# CL 16:1_18:1_18:1_18:2

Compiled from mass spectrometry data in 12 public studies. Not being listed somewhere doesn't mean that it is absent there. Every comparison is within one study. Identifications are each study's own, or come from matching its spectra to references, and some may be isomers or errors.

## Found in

right ventricle (Ovis aries) — 2 studies
Abram cells (Canis lupus familiaris) — 1 study
Angus cells (Canis lupus familiaris) — 1 study
Bliley cells (Canis lupus familiaris) — 1 study
C2 cells (Canis lupus familiaris) — 1 study
CML10C2 cells (Canis lupus familiaris) — 1 study
CML6M cells (Canis lupus familiaris) — 1 study
CMT12 cells (Canis lupus familiaris) — 1 study
CMT27 cells (Canis lupus familiaris) — 1 study
CTAC cells (Canis lupus familiaris) — 1 study
Cindy-HSA cells (Canis lupus familiaris) — 1 study
D17 cells (Canis lupus familiaris) — 1 study
DH82 cells (Canis lupus familiaris) — 1 study
Den-HSA cells (Canis lupus familiaris) — 1 study
Gracie cells (Canis lupus familiaris) — 1 study
HMPOS cells (Canis lupus familiaris) — 1 study
Jones cells (Canis lupus familiaris) — 1 study
Kinsey cells (Canis lupus familiaris) — 1 study
McKinley cells (Canis lupus familiaris) — 1 study
Moresco cells (Canis lupus familiaris) — 1 study
Nike cells (Canis lupus familiaris) — 1 study
OS24 cells (Canis lupus familiaris) — 1 study
OSA8 cells (Canis lupus familiaris) — 1 study
PARKS cells (Canis lupus familiaris) — 1 study
SB cells (Canis lupus familiaris) — 1 study
STSA-1 cells (Canis lupus familiaris) — 1 study
Tyler1 cells (Canis lupus familiaris) — 1 study
Tyler2 cells (Canis lupus familiaris) — 1 study
Yamane cells (Canis lupus familiaris) — 1 study
A549 cells (Homo sapiens) — 1 study
A549 cells (Homo sapiens with Rickettsia parkeri) — 1 study
U2OS cells (Homo sapiens) — 1 study
MIA PaCa-2 cells (Homo sapiens) — 1 study
brain (Mus musculus) — 1 study
testis (Mus musculus) — 1 study
retina (Mus musculus) — 1 study
white adipose tissue (Mus musculus) — 1 study
liver (Mus musculus) — 1 study
liver tumor (Mus musculus) — 1 study

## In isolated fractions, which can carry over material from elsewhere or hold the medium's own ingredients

HEK293T cells, mitochondria (Homo sapiens) — 1 study
skeletal muscle, mitochondria (Mus musculus) — 1 study

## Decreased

linoleic acid (50 µM, 72 h) vs BSA vehicle, in mitochondria-enriched fractions from human HEK293T cells expressing doxycycline-induced NDUFA1-EGFP: 3.9-fold (n=6)